**Toxoplasma gondii 6-phosphofructokinase (TGGT1_240890)**

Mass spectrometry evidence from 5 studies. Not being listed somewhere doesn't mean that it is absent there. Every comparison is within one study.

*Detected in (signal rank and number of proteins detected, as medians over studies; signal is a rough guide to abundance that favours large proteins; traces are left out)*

- tachyzoites  rank 910 of 4400 (3 studies, 650 to 1000)
- cultured cells  rank 940 of 2600 (1 study)

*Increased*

- 1% oxygen vs 21% oxygen, in parasites with wild-type TgPRO — Toxoplasma gondii tachyzoites (RH dKU80 background) complemented with TgPRO, grown in human fibroblasts and isolated — 1.4x (n=3)